# Undecanedioic acid

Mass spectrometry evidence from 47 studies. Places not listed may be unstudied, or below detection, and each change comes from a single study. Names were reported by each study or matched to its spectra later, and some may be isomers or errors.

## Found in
- feces (Homo sapiens); 8 studies
- blood serum (Mus musculus); 6 studies
- blood plasma (Homo sapiens); 5 studies
- cecal contents (Mus musculus); 4 studies
- blood plasma (Mus musculus); 3 studies
- feces (microbial community with Homo sapiens); 3 studies
- skeletal muscle (Bos taurus); 2 studies
- feces (Mus musculus); 2 studies
- colon contents (Mus musculus); 2 studies
- plant tissue (Amorpha fruticosa); 1 study
- plant tissue (Bassia scoparia); 1 study
- several tissues (Callistemon rigidus); 1 study
- head (Drosophila melanogaster); 1 study
- cultured cells (Eggerthella lenta); 1 study
- fruit (Eriobotrya japonica); 1 study
- mixed tissues (Ficus carica); 1 study
- cultured cells (Fusobacterium nucleatum); 1 study
- blood serum (Homo sapiens); 1 study
- liver (Homo sapiens); 1 study
- blood serum (Homo sapiens with Plasmodium falciparum); 1 study
- saliva (Homo sapiens); 1 study
- intestinal lumen (Homo sapiens); 1 study
- stool (Homo sapiens); 1 study
- thyroid (Homo sapiens); 1 study
- IMR-90 cells (Homo sapiens); 1 study
- clear cell renal cell carcinoma (Homo sapiens); 1 study
- kidney (Homo sapiens); 1 study
- plant tissue (Ilex latifolia); 1 study
- blood serum (Macaca fascicularis); 1 study
- hepatic portal vein serum (Macaca fascicularis); 1 study
- cecal contents (Mus musculus with Clostridioides difficile); 1 study
- blood plasma (Mus musculus with Plasmodium chabaudi); 1 study
- hippocampus (Mus musculus); 1 study
- hypothalamus (Mus musculus); 1 study
- medulla (Mus musculus); 1 study
- midbrain (Mus musculus); 1 study
- olfactory bulb (Mus musculus); 1 study
- pons (Mus musculus); 1 study
- thalamus (Mus musculus); 1 study
- basal ganglia (Mus musculus); 1 study
- cecum (Mus musculus with Escherichia coli); 1 study
- cecum (Mus musculus); 1 study
- liver (Mus musculus); 1 study
- stomach contents (Mus musculus); 1 study
- proximal small intestine contents (Mus musculus); 1 study
- mid small intestine contents (Mus musculus); 1 study
- distal small intestine contents (Mus musculus); 1 study
- rumen fluid (Ovis aries); 1 study
- fruit (Prunus armeniaca); 1 study
- blood plasma (Rattus norvegicus); 1 study
- plant tissue (Rostellularia procumbens); 1 study
- plant tissue (Sedum alfredii); 1 study
- stool culture (microbial community); 1 study

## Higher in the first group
- week 4 vs week 1 after diagnosis, in stool of people with primary Clostridioides difficile infection: 2.2-fold (n=36)

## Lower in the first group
- Plasmodium falciparum malaria vs before infection, in serum of children: 42-fold (n=99)
- offspring high-fat diet vs control diet, mothers on control diet, in serum of adult male C57BL/6J mice: 2.3-fold (n=7)
- amoxicillin vs vehicle, in luminal contents of the cecum of C57BL/6 mice: 4.5-fold (n=6)
- galactooligosaccharide diet vs control diet, in colonic contents of adult C57BL/6 mice: 7.8-fold (n=6)
- amoxicillin vs vehicle, in luminal contents of the colon of C57BL/6 mice: 2.7-fold (n=5)
- Crohn's disease vs non-IBD controls, in human stool samples: 3.4-fold (n=56)
- ulcerative colitis vs non-IBD controls, in human stool samples: 2.3-fold (n=56)